# Neurospora crassa vsp-5, Sorting nexin-4

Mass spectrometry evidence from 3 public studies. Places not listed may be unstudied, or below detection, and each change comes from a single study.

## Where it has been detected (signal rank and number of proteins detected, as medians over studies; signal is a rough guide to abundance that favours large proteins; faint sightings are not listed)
- mycelium | rank 1300 of 3600 (1 study)
- conidia | rank 1400 of 3600 (1 study)
- cultured cells | rank 2000 of 3200 (2 studies, 1900 to 2100)